MKL/myocardin-like protein 1 (mkl1), Homo sapiens

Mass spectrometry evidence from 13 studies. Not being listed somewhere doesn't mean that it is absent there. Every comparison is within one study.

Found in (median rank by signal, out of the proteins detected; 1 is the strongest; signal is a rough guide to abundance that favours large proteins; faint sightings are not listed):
prefrontal cortex — rank 4600 of 8500 (1 study)
MDA-MB-468 cells — rank 4200 of 6700 (1 study)
kidney tubular epithelial cells — rank 5400 of 9200 (1 study)

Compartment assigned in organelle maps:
actin cytoskeleton — HEK293 cells

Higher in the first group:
E326K GCase overexpression vs empty vector [human Flp-In T-REx HEK293 cells inducibly expressing V5-FLAG-tagged GCase or empty vector]: 1.3x (n=2)
L444P GCase overexpression vs empty vector [human Flp-In T-REx HEK293 cells inducibly expressing V5-FLAG-tagged GCase or empty vector]: 1.4x (n=2)

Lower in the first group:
day 7 of differentiation vs day 0 iPSCs [human Ff-I01 iPSCs differentiated into hepatocyte-like cells in 2D culture]: 1.5x (n=3)

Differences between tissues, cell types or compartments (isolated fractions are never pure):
membrane/organelle fraction vs cytosol, resting cells [Homo sapiens CD4+ T cells]: 1.9x lower (n=3)

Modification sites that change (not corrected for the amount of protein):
S191 phosphorylation (W0Z7M9): SCF (8 min) vs untreated [human skin-derived mast cells cultured from skin]: 7.7x higher (n=3)
S191 phosphorylation (W0Z7M9): SCF (30 min) vs untreated [human skin-derived mast cells cultured from skin]: 12x higher (n=3)
S191 phosphorylation (W0Z7M9): SCF (8 min) vs untreated [human skin-derived mast cells cultured from foreskin tissue]: 7.7x higher (n=3)
S191 phosphorylation (W0Z7M9): SCF (30 min) vs untreated [human skin-derived mast cells cultured from foreskin tissue]: 12x higher (n=3)
S303 phosphorylation (A0A494BZX7): vvDD-IL2 vaccinia virus infection vs mock [human PANC-1 pancreatic carcinoma cells]: 2.1x lower (n=4)
S41 phosphorylation (W0Z7M9): copanlisib plus subasumstat (24 h) vs vehicle control (24 h) [human pancreatic ductal adenocarcinoma cells]: 2x lower (n=3)
S41 phosphorylation (W0Z7M9): kinase-dead DYRK1A(K188R)-SFB vs wild-type DYRK1A-SFB overexpression [human RPE-1 retinal pigment epithelial cells]: 1.5x higher (n=4)
S420 phosphorylation (B0QY83): Salmonella infection (30 min) vs uninfected [human HCT116 cells]: 1.8x higher (n=3)
S420 phosphorylation (W0Z7M9): SCF (30 min) vs untreated [human skin-derived mast cells cultured from skin]: quantified only in SCF 30 min (n=3)
S420 phosphorylation (W0Z7M9): SCF (30 min) vs untreated [human skin-derived mast cells cultured from foreskin tissue]: quantified only in SCF 30 min (n=3)
S546 phosphorylation (W0Z7M9): kinase-dead DYRK1A(K188R)-SFB vs wild-type DYRK1A-SFB overexpression [human RPE-1 retinal pigment epithelial cells]: 2.1x higher (n=4)
S546 phosphorylation (W0Z7M9): SCF (8 min) vs untreated [human skin-derived mast cells cultured from skin]: quantified only in SCF 8 min (n=3)
S546 phosphorylation (W0Z7M9): SCF (30 min) vs untreated [human skin-derived mast cells cultured from skin]: quantified only in SCF 30 min (n=3)
S546 phosphorylation (W0Z7M9): SCF (8 min) vs untreated [human skin-derived mast cells cultured from foreskin tissue]: quantified only in SCF 8 min (n=3)
S546 phosphorylation (W0Z7M9): SCF (30 min) vs untreated [human skin-derived mast cells cultured from foreskin tissue]: quantified only in SCF 30 min (n=3)
T450 phosphorylation (E7ER32): 4 days vs 0 min of differentiation [human pluripotent stem cells differentiating into cerebral organoids]: 1.4x higher (n=4)
T450 phosphorylation (E7ER32): 8 days vs 0 min of differentiation [human pluripotent stem cells differentiating into cerebral organoids]: 1.5x higher (n=4)
T673 phosphorylation (A0A494BZX7): vvDD-IL2 vaccinia virus infection vs mock [human PANC-1 pancreatic carcinoma cells]: 1.5x lower (n=4)